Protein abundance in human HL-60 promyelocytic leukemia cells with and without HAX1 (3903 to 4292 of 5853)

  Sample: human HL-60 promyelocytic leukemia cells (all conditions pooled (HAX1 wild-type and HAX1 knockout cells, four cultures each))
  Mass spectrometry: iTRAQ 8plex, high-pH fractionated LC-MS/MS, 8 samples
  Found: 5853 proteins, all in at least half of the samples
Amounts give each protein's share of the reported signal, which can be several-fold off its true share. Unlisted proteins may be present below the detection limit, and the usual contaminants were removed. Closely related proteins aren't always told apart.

rank	symbol	protein	amount (ppm)
3903	BECN1	Beclin-1	47
3904	DUSP3	Dual specificity protein phosphatase 3	47
3905	NDUFAF1	Complex I intermediate-associated protein 30, mitochondrial	47
3906	JMJD8	JmjC domain-containing protein 8	47
3907	CHAC2	Glutathione-specific gamma-glutamylcyclotransferase 2	47
3908	NDUFB1	NADH dehydrogenase [ubiquinone] 1 beta subcomplex subunit 1	47
3909	TSG101	Tumor susceptibility gene 101 protein	47
3910	RAB33A	Ras-related protein Rab-33A	47
3911	NPC2	NPC intracellular cholesterol transporter 2	47
3912	TIPIN	TIMELESS-interacting protein	47
3913	RTN4IP1	NAD(P)H oxidoreductase RTN4IP1, mitochondrial	47
3914	XRCC3	DNA repair protein XRCC3	47
3915	DUS1L	tRNA-dihydrouridine(16/17) synthase [NAD(P)(+)]-like	47
3916	ADAM17	Disintegrin and metalloproteinase domain-containing protein 17	47
3917	MICALL1	MICAL-like protein 1	47
3918	ZNF574	Zinc finger protein 574	47
3919	UBAC2	Ubiquitin-associated domain-containing protein 2	46
3920	NAF1	H/ACA ribonucleoprotein complex non-core subunit NAF1	46
3921	GOLGA5	Golgin subfamily A member 5	46
3922	MEF2D	Myocyte-specific enhancer factor 2D	46
3923	PBX2	Pre-B-cell leukemia transcription factor 2	46
3924	UTP3	Something about silencing protein 10	46
3925	GPD1L	Glycerol-3-phosphate dehydrogenase 1-like protein	46
3926	DROSHA	Ribonuclease 3	46
3927	NLRC3	NLR family CARD domain-containing protein 3	46
3928	GTF3A	Transcription factor IIIA	46
3929	AHDC1	Transcription factor Gibbin	46
3930	SEC24D	Protein transport protein Sec24D	46
3931	EXOSC5	Exosome complex component RRP46	46
3932	AFTPH	Aftiphilin	46
3933	HDAC7	Histone deacetylase 7	46
3934	TDRD3	Tudor domain-containing protein 3	46
3935	AK3	GTP:AMP phosphotransferase AK3, mitochondrial	46
3936	CLEC16A	Protein CLEC16A	46
3937	NEK6	Serine/threonine-protein kinase Nek6	46
3938	THG1L	Probable tRNA(His) guanylyltransferase	46
3939	NR3C1	Glucocorticoid receptor	46
3940	PGM2L1	Glucose 1,6-bisphosphate synthase	46
3941	EYA3	Protein phosphatase EYA3	46
3942	ATAD5	ATPase family AAA domain-containing protein 5	46
3943	RAD54L2	Helicase ARIP4	46
3944	TMEM126A	Transmembrane protein 126A	46
3945	TATDN1	Deoxyribonuclease TATDN1	46
3946	GBP2	Guanylate-binding protein 2	46
3947	DDRGK1	DDRGK domain-containing protein 1	46
3948	HAUS1	HAUS augmin-like complex subunit 1	46
3949	BCL2L12	Bcl-2-like protein 12	46
3950	APAF1	Apoptotic protease-activating factor 1	46
3951	USP1	Ubiquitin carboxyl-terminal hydrolase 1	46
3952	SKA1	SKA complex subunit 1	46
3953	VTI1A	Vesicle transport through interaction with t-SNAREs homolog 1A	46
3954	RRAGC/RRAGD	Ras-related GTP-binding protein C	45
3955	DYNC2H1	Cytoplasmic dynein 2 heavy chain 1	45
3956	NDUFA13	NADH dehydrogenase [ubiquinone] 1 alpha subcomplex subunit 13	45
3957	RCOR3	REST corepressor 3	45
3958	TAF8	Transcription initiation factor TFIID subunit 8	45
3959	BLOC1S4	Biogenesis of lysosome-related organelles complex 1 subunit 4	45
3960	SRPK2	SRSF protein kinase 2	45
3961	SHMT1	Serine hydroxymethyltransferase, cytosolic	45
3962	ERC1	ELKS/Rab6-interacting/CAST family member 1	45
3963	PI4KB	Phosphatidylinositol 4-kinase beta	45
3964	CYTH2/CYTH3	Cytohesin-2	45
3965	CDK8/CDK19	Cyclin-dependent kinase 8	45
3966	CFAP20	Cilia- and flagella-associated protein 20	45
3967	SCARB1	Scavenger receptor class B member 1	45
3968	TAF7	Transcription initiation factor TFIID subunit 7	45
3969	ACTR5	Actin-related protein 5	45
3970	ATG13	Autophagy-related protein 13	45
3971	ACBD6	Acyl-CoA-binding domain-containing protein 6	45
3972	RPUSD1	RNA pseudouridylate synthase domain-containing protein 1	45
3973	EMC4	ER membrane protein complex subunit 4	45
3974	CGGBP1	CGG triplet repeat-binding protein 1	45
3975	ELF2	ETS-related transcription factor Elf-2	45
3976	DHRS4/DHRS4L1	Dehydrogenase/reductase SDR family member 4	45
3977	SLC43A1	Large neutral amino acids transporter small subunit 3	45
3978	PPM1F	Protein phosphatase 1F	45
3979	PTBP3	Polypyrimidine tract-binding protein 3	45
3980	NCOA6	Nuclear receptor coactivator 6	45
3981	ACOX3	Peroxisomal acyl-coenzyme A oxidase 3	45
3982	LAMTOR5	Ragulator complex protein LAMTOR5	45
3983	SLC25A29	Mitochondrial basic amino acids transporter	45
3984	HERC1	Probable E3 ubiquitin-protein ligase HERC1	44
3985	RUNX3	Runt-related transcription factor 3	44
3986	NDUFS6	NADH dehydrogenase [ubiquinone] iron-sulfur protein 6, mitochondrial	44
3987	TRIM65	E3 ubiquitin-protein ligase TRIM65	44
3988	PIGG	GPI ethanolamine phosphate transferase 2, catalytic subunit	44
3989	ALAD	Delta-aminolevulinic acid dehydratase	44
3990	RWDD4	RWD domain-containing protein 4	44
3991	RRAGA/RRAGB	Ras-related GTP-binding protein A	44
3992	TDRD7	Tudor domain-containing protein 7	44
3993	CREB1	Cyclic AMP-responsive element-binding protein 1	44
3994	FOXK2	Forkhead box protein K2	44
3995	CCNB2	G2/mitotic-specific cyclin-B2	44
3996	TBC1D2B	TBC1 domain family member 2B	44
3997	PAK4	Serine/threonine-protein kinase PAK 4	44
3998	MLST8	Target of rapamycin complex subunit LST8	44
3999	AP1S2	AP-1 complex subunit sigma-2	44
4000	HEXB	Beta-hexosaminidase subunit beta	44
4001	RSL24D1	Probable ribosome biogenesis protein RLP24	44
4002	PEF1	Peflin	44
4003	PLAUR	Urokinase plasminogen activator surface receptor	44
4004	MCRS1	Microspherule protein 1	44
4005	CDYL	Chromodomain Y-like protein	44
4006	MAGED1	Melanoma-associated antigen D1	44
4007	ATE1	Arginyl-tRNA--protein transferase 1	44
4008	NDUFAF3	NADH dehydrogenase [ubiquinone] 1 alpha subcomplex assembly factor 3	44
4009	UXT	Protein UXT	44
4010	SLIT1	Slit homolog 1 protein	44
4011	ERLEC1	Endoplasmic reticulum lectin 1	44
4012	ASB6	Ankyrin repeat and SOCS box protein 6	44
4013	GON7	EKC/KEOPS complex subunit GON7	44
4014	ARL3	ADP-ribosylation factor-like protein 3	44
4015	RMC1	Regulator of MON1-CCZ1 complex	44
4016	MNAT1	CDK-activating kinase assembly factor MAT1	44
4017	ERLIN2	Erlin-2	44
4018	RUSF1	RUS family member 1	44
4019	NDUFB3	NADH dehydrogenase [ubiquinone] 1 beta subcomplex subunit 3	44
4020	FAM107B	Protein FAM107B	44
4021	RASA2	Ras GTPase-activating protein 2	44
4022	BAG3	BAG family molecular chaperone regulator 3	44
4023	MAEA	E3 ubiquitin-protein transferase MAEA	43
4024	ALG9	Alpha-1,2-mannosyltransferase ALG9	43
4025	WAC	WW domain-containing adapter protein with coiled-coil	43
4026	PCDH11Y/PCDH11X	Protocadherin-11 Y-linked	43
4027	LCP2	Lymphocyte cytosolic protein 2	43
4028	SAP130	Histone deacetylase complex subunit SAP130	43
4029	PARS2	Probable proline--tRNA ligase, mitochondrial	43
4030	GPN2	GPN-loop GTPase 2	43
4031	KRIT1	Krev interaction trapped protein 1	43
4032	PTPRCAP	Protein tyrosine phosphatase receptor type C-associated protein	43
4033	RSU1	Ras suppressor protein 1	43
4034	CALCOCO2	Calcium-binding and coiled-coil domain-containing protein 2	43
4035	ELMOD2	ELMO domain-containing protein 2	43
4036	PANK2	Pantothenate kinase 2, mitochondrial	43
4037	MGMT	Methylated-DNA--protein-cysteine methyltransferase	43
4038	PRORP	Mitochondrial ribonuclease P catalytic subunit	43
4039	ATOX1	Copper transport protein ATOX1	43
4040	BUD23	18S rRNA (guanine-N(7))-methyltransferase	43
4041	GPAT4	Glycerol-3-phosphate acyltransferase 4	43
4042	RBM7	RNA-binding protein 7	43
4043	ZMYM3	Zinc finger MYM-type protein 3	43
4044	HPS5	BLOC-2 complex member HPS5	43
4045	DLG1	Disks large homolog 1	43
4046	NEDD4	E3 ubiquitin-protein ligase NEDD4	43
4047	FBXO45	F-box/SPRY domain-containing protein 1	43
4048	PHF8	Histone lysine demethylase PHF8	43
4049	IFRD2	Interferon-related developmental regulator 2	43
4050	PFKFB3	6-phosphofructo-2-kinase/fructose-2,6-bisphosphatase 3	43
4051	NPM3	Nucleoplasmin-3	43
4052	UQCC6	Ubiquinol-cytochrome c reductase complex assembly factor 6	43
4053	CC2D1B	Coiled-coil and C2 domain-containing protein 1B	43
4054	AMOTL1	Angiomotin-like protein 1	43
4055	PHKA1	Phosphorylase b kinase regulatory subunit alpha, skeletal muscle isoform	43
4056	CBX8	Chromobox protein homolog 8	43
4057	FOXO3	Forkhead box protein O3	43
4058	ABL1	Tyrosine-protein kinase ABL1	43
4059	B3GAT3	Galactosylgalactosylxylosylprotein 3-beta-glucuronosyltransferase 3	43
4060	PLD1	Phospholipase D1	43
4061	CTSS	Cathepsin S	42
4062	CHPT1	Cholinephosphotransferase 1	42
4063	TMEM128	Transmembrane protein 128	42
4064	ISCU	Iron-sulfur cluster assembly enzyme ISCU	42
4065	CCNL2	Cyclin-L2	42
4066	NUDT8	Mitochondrial coenzyme A diphosphatase NUDT8	42
4067	RIPK2	Receptor-interacting serine/threonine-protein kinase 2	42
4068	PEX3	Peroxisomal biogenesis factor 3	42
4069	PLCB2	1-phosphatidylinositol 4,5-bisphosphate phosphodiesterase beta-2	42
4070	C2orf49	Ashwin	42
4071	DOK2	Docking protein 2	42
4072	DNASE2	Deoxyribonuclease-2-alpha	42
4073	VMA21	Vacuolar ATPase assembly integral membrane protein VMA21	42
4074	RFX1	MHC class II regulatory factor RFX1	42
4075	RIGI	Antiviral innate immune response receptor RIG-I	42
4076	BLTP3B	Bridge-like lipid transfer protein family member 3B	42
4077	D2HGDH	D-2-hydroxyglutarate dehydrogenase, mitochondrial	42
4078	PLEKHA2	Pleckstrin homology domain-containing family A member 2	42
4079	BBX	HMG box transcription factor BBX	42
4080	ARF6	ADP-ribosylation factor 6	42
4081	EAF1	ELL-associated factor 1	42
4082	TFAP4	Transcription factor AP-4	42
4083	PIAS4	E3 SUMO-protein ligase PIAS4	42
4084	MED10	Mediator of RNA polymerase II transcription subunit 10	42
4085	CEP250	Centrosome-associated protein CEP250	42
4086	TRAPPC12	Trafficking protein particle complex subunit 12	42
4087	PGK2	Phosphoglycerate kinase 2	42
4088	NCKIPSD	NCK-interacting protein with SH3 domain	42
4089	LAIR1	Leukocyte-associated immunoglobulin-like receptor 1	42
4090	POLR2M	DNA-directed RNA polymerase II subunit GRINL1A	42
4091	CPPED1	Serine/threonine-protein phosphatase CPPED1	42
4092	SCLT1	Sodium channel and clathrin linker 1	42
4093	MRPL16	Large ribosomal subunit protein uL16m	42
4094	RBM45	RNA-binding protein 45	42
4095	NR2F2/NR2F1	COUP transcription factor 2	42
4096	KBTBD8	Kelch repeat and BTB domain-containing protein 8	42
4097	DNMT3A	DNA (cytosine-5)-methyltransferase 3A	42
4098	RANGRF	Ran guanine nucleotide release factor	42
4099	PRPF38B	Pre-mRNA-splicing factor 38B	42
4100	VIPAS39	Spermatogenesis-defective protein 39 homolog	42
4101	HAUS8	HAUS augmin-like complex subunit 8	42
4102	FBRSL1	Fibrosin-1-like protein	42
4103	CMC2	COX assembly mitochondrial protein 2 homolog	42
4104	CSNK1E	Casein kinase I isoform epsilon	42
4105	OXSM	3-oxoacyl-[acyl-carrier-protein] synthase, mitochondrial	42
4106	RABIF	Guanine nucleotide exchange factor MSS4	42
4107	NDUFA6	NADH dehydrogenase [ubiquinone] 1 alpha subcomplex subunit 6	42
4108	B3GALT6	Beta-1,3-galactosyltransferase 6	42
4109	FGFR1/FGFR3	Fibroblast growth factor receptor 1	41
4110	FHIP2A	FHF complex subunit HOOK interacting protein 2A	41
4111	AMPD3	AMP deaminase 3	41
4112	ZNF148	Zinc finger protein 148	41
4113	ASCC2	Activating signal cointegrator 1 complex subunit 2	41
4114	PSMG4	Proteasome assembly chaperone 4	41
4115	SIGLEC5/SIGLEC14	Sialic acid-binding Ig-like lectin 5	41
4116	NOTCH2	Neurogenic locus notch homolog protein 2	41
4117	CENPM	Centromere protein M	41
4118	MED15	Mediator of RNA polymerase II transcription subunit 15	41
4119	CEP135	Centrosomal protein of 135 kDa	41
4120	TM9SF4	Transmembrane 9 superfamily member 4	41
4121	STRN4	Striatin-4	41
4122	GPATCH11	G patch domain-containing protein 11	41
4123	PRKCA	Protein kinase C alpha type	41
4124	ZC3H8	Zinc finger CCCH domain-containing protein 8	41
4125	C1orf52	UPF0690 protein C1orf52	41
4126	TGFBRAP1	Transforming growth factor-beta receptor-associated protein 1	41
4127	CNOT8	CCR4-NOT transcription complex subunit 8	41
4128	VAV2	Guanine nucleotide exchange factor VAV2	41
4129	STAT5B	Signal transducer and activator of transcription 5B	41
4130	SLC27A3	Long-chain fatty acid transport protein 3	41
4131	TRERF1	Transcriptional-regulating factor 1	41
4132	PPFIBP2	Liprin-beta-2	41
4133	RAD51C	DNA repair protein RAD51 homolog 3	41
4134	YAE1	Protein YAE1 homolog	41
4135	VRK2	Serine/threonine-protein kinase VRK2	41
4136	ATP11B	Phospholipid-transporting ATPase IF	41
4137	TOMM20	Mitochondrial import receptor subunit TOM20 homolog	41
4138	DTNBP1	Dysbindin	41
4139	TRAFD1	TRAF-type zinc finger domain-containing protein 1	41
4140	SLC25A40	Mitochondrial glutathione transporter SLC25A40	41
4141	BACC1	BPTF-associated chromatin complex component 1	41
4142	MND1	Meiotic nuclear division protein 1 homolog	41
4143	UNC93B1	Protein unc-93 homolog B1	41
4144	GLIPR2	Golgi-associated plant pathogenesis-related protein 1	40
4145	TTN	Titin	40
4146	OIP5	Protein Mis18-beta	40
4147	MYO1B	Unconventional myosin-Ib	40
4148	DAXX	Death domain-associated protein 6	40
4149	DGKA	Diacylglycerol kinase alpha	40
4150	PPIP5K2	Inositol hexakisphosphate and diphosphoinositol-pentakisphosphate kinase 2	40
4151	IRS2	Insulin receptor substrate 2	40
4152	GMEB2	Glucocorticoid modulatory element-binding protein 2	40
4153	CBLL1	E3 ubiquitin-protein ligase Hakai	40
4154	SEMA4D	Semaphorin-4D	40
4155	CD48	CD48 antigen	40
4156	INO80C	INO80 complex subunit C	40
4157	HAUS7	HAUS augmin-like complex subunit 7	40
4158	TAOK1	Serine/threonine-protein kinase TAO1	40
4159	HUS1	Checkpoint protein HUS1	40
4160	ASDURF	ASNSD1 upstream open reading frame protein	40
4161	SPG11	Spatacsin	40
4162	ANKS1A	Ankyrin repeat and SAM domain-containing protein 1A	40
4163	VPS8	Vacuolar protein sorting-associated protein 8 homolog	40
4164	RABEPK	Rab9 effector protein with kelch motifs	40
4165	NDUFB6	NADH dehydrogenase [ubiquinone] 1 beta subcomplex subunit 6	40
4166	NUDCD2	NudC domain-containing protein 2	40
4167	MED25	Mediator of RNA polymerase II transcription subunit 25	40
4168	PRKRIP1	PRKR-interacting protein 1	40
4169	STK38L	Serine/threonine-protein kinase 38-like	40
4170	EEF2KMT/FAM86B1/FAM86B2	Protein-lysine N-methyltransferase EEF2KMT	40
4171	BRK1	Protein BRICK1	40
4172	SERPINB8	Serpin B8	40
4173	CENPX	Centromere protein X	40
4174	PRKAG1	5'-AMP-activated protein kinase subunit gamma-1	40
4175	ACTR1B	Beta-centractin	40
4176	TRAPPC1	Trafficking protein particle complex subunit 1	40
4177	RECQL4	ATP-dependent DNA helicase Q4	40
4178	AP5B1	AP-5 complex subunit beta-1	40
4179	SLC25A4	ADP/ATP translocase 1	40
4180	SFN	14-3-3 protein sigma	40
4181	ATP6V1F	V-type proton ATPase subunit F	40
4182	LYSMD2	LysM and putative peptidoglycan-binding domain-containing protein 2	40
4183	TMEM97	Sigma intracellular receptor 2	39
4184	TNRC6A	Trinucleotide repeat-containing gene 6A protein	39
4185	TM7SF3	Transmembrane 7 superfamily member 3	39
4186	NTHL1	Endonuclease III-like protein 1	39
4187	CASC3	Protein CASC3	39
4188	RILPL2	RILP-like protein 2	39
4189	MCRIP1	Mapk-regulated corepressor-interacting protein 1	39
4190	GNB4	Guanine nucleotide-binding protein subunit beta-4	39
4191	TRIM11	E3 ubiquitin-protein ligase TRIM11	39
4192	SAPCD2	Suppressor APC domain-containing protein 2	39
4193	SPAG7	Sperm-associated antigen 7	39
4194	EPM2AIP1	EPM2A-interacting protein 1	39
4195	NRDE2	Nuclear exosome regulator NRDE2	39
4196	MRPS28	Small ribosomal subunit protein bS1m	39
4197	GATAD1	GATA zinc finger domain-containing protein 1	39
4198	POLR2J3/POLR2J2/POLR2J	DNA-directed RNA polymerase II subunit RPB11-b2	39
4199	TIGAR	Fructose-2,6-bisphosphatase TIGAR	39
4200	PARP2	Poly [ADP-ribose] polymerase 2	39
4201	PIR	Pirin	39
4202	KANSL2	KAT8 regulatory NSL complex subunit 2	39
4203	CCM2	Cerebral cavernous malformations 2 protein	39
4204	ACSF3	Malonate--CoA ligase ACSF3, mitochondrial	39
4205	ATF1	Cyclic AMP-dependent transcription factor ATF-1	39
4206	FHL3	Four and a half LIM domains protein 3	39
4207	MAP2K1	Dual specificity mitogen-activated protein kinase kinase 1	39
4208	MRPL32	Large ribosomal subunit protein bL32m	39
4209	RPS6KB1	Ribosomal protein S6 kinase beta-1	39
4210	CCDC28A	Coiled-coil domain-containing protein 28A	39
4211	KHDC4	KH homology domain-containing protein 4	39
4212	WT1	Wilms tumor protein	39
4213	RANBP6	Ran-binding protein 6	39
4214	TRAF3IP3	TRAF3-interacting JNK-activating modulator	39
4215	RPS6KA5	Ribosomal protein S6 kinase alpha-5	39
4216	ZNF346	Zinc finger protein 346	39
4217	H1-4	Histone H1.4	39
4218	MPHOSPH8	M-phase phosphoprotein 8	39
4219	KANSL3	KAT8 regulatory NSL complex subunit 3	39
4220	GIGYF1	GRB10-interacting GYF protein 1	38
4221	HS6ST1	Heparan-sulfate 6-O-sulfotransferase 1	38
4222	GTSE1	G2 and S phase-expressed protein 1	38
4223	BRPF1	Peregrin	38
4224	YEATS4	YEATS domain-containing protein 4	38
4225	SELENOF	Selenoprotein F	38
4226	DCTN6	Dynactin subunit 6	38
4227	IQCB1	IQ calmodulin-binding motif-containing protein 1	38
4228	SLC25A17	Peroxisomal membrane protein PMP34	38
4229	GPATCH1	G patch domain-containing protein 1	38
4230	VEZF1	Vascular endothelial zinc finger 1	38
4231	SNTB1	Beta-1-syntrophin	38
4232	MID1IP1	Mid1-interacting protein 1	38
4233	KIF18B	Kinesin-like protein KIF18B	38
4234	SMAP2	Stromal membrane-associated protein 2	38
4235	CCDC97	Coiled-coil domain-containing protein 97	38
4236	AP5Z1	AP-5 complex subunit zeta-1	38
4237	OTUD5	OTU domain-containing protein 5	38
4238	EPHX1	Epoxide hydrolase 1	38
4239	TTC13	Tetratricopeptide repeat protein 13	38
4240	SENP6	Sentrin-specific protease 6	38
4241	HMGCL	Hydroxymethylglutaryl-CoA lyase, mitochondrial	38
4242	MRPL53	Large ribosomal subunit protein mL53	38
4243	SOAT1	Sterol O-acyltransferase 1	38
4244	TARBP2	RISC-loading complex subunit TARBP2	38
4245	PLEKHO2	Pleckstrin homology domain-containing family O member 2	38
4246	SNAPC4	snRNA-activating protein complex subunit 4	38
4247	ACTR6	Actin-related protein 6	38
4248	MAU2	MAU2 chromatid cohesion factor homolog	38
4249	SLC30A1	Proton-coupled zinc antiporter SLC30A1	38
4250	MRPL10	Large ribosomal subunit protein uL10m	38
4251	GATD1	Glutamine amidotransferase-like class 1 domain-containing protein 1	38
4252	TIMM8B	Mitochondrial import inner membrane translocase subunit Tim8 B	38
4253	CDK11A	Cyclin-dependent kinase 11A	38
4254	RAD1	Cell cycle checkpoint protein RAD1	38
4255	GHITM	Growth hormone-inducible transmembrane protein	38
4256	COX19	Cytochrome c oxidase assembly protein COX19	38
4257	MRPL40	Large ribosomal subunit protein mL40	37
4258	GALT	Galactose-1-phosphate uridylyltransferase	37
4259	DEGS1	Sphingolipid delta(4)-desaturase DES1	37
4260	FOXP4	Forkhead box protein P4	37
4261	RAP2C/RAP2A	Ras-related protein Rap-2c	37
4262	MIEN1	Migration and invasion enhancer 1	37
4263	KLHDC3	Kelch domain-containing protein 3	37
4264	RABGEF1	Rab5 GDP/GTP exchange factor	37
4265	NKTR	NK-tumor recognition protein	37
4266	CLASRP	CLK4-associating serine/arginine rich protein	37
4267	GATC	Glutamyl-tRNA(Gln) amidotransferase subunit C, mitochondrial	37
4268	PHF19	PHD finger protein 19	37
4269	UXS1	UDP-glucuronic acid decarboxylase 1	37
4270	LAMTOR2	Ragulator complex protein LAMTOR2	37
4271	ARHGAP30	Rho GTPase-activating protein 30	37
4272	BRD7	Bromodomain-containing protein 7	37
4273	EGLN1	Egl nine homolog 1	37
4274	STAT6	Signal transducer and activator of transcription 6	37
4275	TAMM41	Phosphatidate cytidylyltransferase, mitochondrial	37
4276	ATP5F1EP2/ATP5F1E	ATP synthase subunit epsilon-like protein, mitochondrial	37
4277	ADAM15	Disintegrin and metalloproteinase domain-containing protein 15	37
4278	SPI1	Transcription factor PU.1	37
4279	AFG1L	AFG1-like ATPase	37
4280	PRPF18	Pre-mRNA-splicing factor 18	37
4281	TTC21B	Tetratricopeptide repeat protein 21B	37
4282	ASL	Argininosuccinate lyase	37
4283	STX4	Syntaxin-4	37
4284	SNAPC1	snRNA-activating protein complex subunit 1	37
4285	PIP4K2A	Phosphatidylinositol 5-phosphate 4-kinase type-2 alpha	37
4286	OBSL1	Obscurin-like protein 1	37
4287	DNAJC19	Mitochondrial import inner membrane translocase subunit TIM14	37
4288	RNF25	E3 ubiquitin-protein ligase RNF25	37
4289	RFT1	Man(5)GlcNAc(2)-PP-dolichol translocation protein RFT1	37
4290	HDAC3	Histone deacetylase 3	37
4291	ALKBH5	RNA demethylase ALKBH5	37
4292	SUV39H1	Histone-lysine N-methyltransferase SUV39H1	37